Nascent polypeptide-associated complex subunit beta (At1g73230), Arabidopsis thaliana

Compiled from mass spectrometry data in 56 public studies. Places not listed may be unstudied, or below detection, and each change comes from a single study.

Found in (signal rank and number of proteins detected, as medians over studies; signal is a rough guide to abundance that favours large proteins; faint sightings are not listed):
mature pollen | #150 of 3700 (1 study)
rosette | #470 of 3800 (3 studies, 140 to 1300)
cultured cells | #640 of 4700 (2 studies, 170 to 1100)
seedling | #670 of 3800 (19 studies, middle half 580 to 990)
cell suspension culture | #860 of 4800 (1 study)
whole plant | #1000 of 4600 (5 studies, 360 to 2100)
leaf epidermis (Arabidopsis thaliana with Fusarium graminearum) | #950 of 3600 (1 study)
embryo | #780 of 1900 (1 study)
leaf | #990 of 2500 (10 studies, middle half 790 to 1300)
leaf epidermis | #1200 of 3700 (1 study)
seed | #1400 of 4600 (2 studies, 420 to 2300)
shoot | #1500 of 4400 (5 studies, 370 to 3700)
seedling (Arabidopsis thaliana with Actinacidiphila cocklensis) | #1300 of 2400 (1 study)
root | #2100 of 5700 (6 studies, 810 to 3300)
seedling (Arabidopsis thaliana with Actinacidiphila bryophytorum) | #1400 of 2400 (1 study)

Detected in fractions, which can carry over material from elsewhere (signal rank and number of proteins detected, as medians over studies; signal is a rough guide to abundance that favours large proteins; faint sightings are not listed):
germinating seed, heat-stable proteome | #52 of 490 (1 study)
seedling, heat-stable proteome | #72 of 650 (1 study)
cell suspension culture, soluble fraction | #330 of 6000 (1 study)
seed, heat-stable proteome | #70 of 250 (1 study)
leaf, cell wall | #540 of 2300 (1 study)
leaf, membranes | #660 of 2600 (1 study)
seed, monosomes | #1500 of 6300 (1 study)

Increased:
48 h vs 26 h after imbibition [seeds of Arabidopsis thaliana Col-0]: 1.8× (n=3)
imbibed (48 h) vs after-ripened seeds, monosomal fraction [seeds of Arabidopsis thaliana accession Cvi-0]: 2.1× (n=3)
var1-1 mutant vs wild type, under cold stress at 12 °C [whole Arabidopsis thaliana plants]: 3.6× (n=3)

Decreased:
rof1 rof2 double mutant vs wild type, both at 22 °C [rof1 rof2 double mutant Arabidopsis thaliana seedlings vs wild-type Arabidopsis thaliana seedlings]: 2.6× (n=3)
nitrogen starvation vs control with nitrogen, in atg5 knockout [Arabidopsis thaliana plants]: 1.9× (n=4)

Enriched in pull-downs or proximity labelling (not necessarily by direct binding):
Turbo-FMT pull-down vs Turbo-YFP pull-down [streptavidin pull-downs of biotinylated proteins from Arabidopsis thaliana seedlings]: 2.9× (n=3)